ATP5 – Mitochondrial ATP synthase subunit 5, OSCP subunit, Chlamydomonas reinhardtii [A8J3U9]

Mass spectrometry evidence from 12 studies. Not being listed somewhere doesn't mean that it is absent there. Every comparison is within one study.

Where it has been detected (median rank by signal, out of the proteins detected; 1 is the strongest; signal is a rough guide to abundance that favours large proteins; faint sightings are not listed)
• cultured cells; #340 of 1900 (10 studies, middle half 240 to 490)

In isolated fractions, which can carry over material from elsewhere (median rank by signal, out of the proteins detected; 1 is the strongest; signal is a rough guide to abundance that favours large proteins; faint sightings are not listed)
• cultured cells, thylakoid membranes; #67 of 1300 (1 study)
• cultured cells, mitochondria; #55 of 600 (1 study)
• chloroplasts, thylakoid membranes; #110 of 380 (1 study)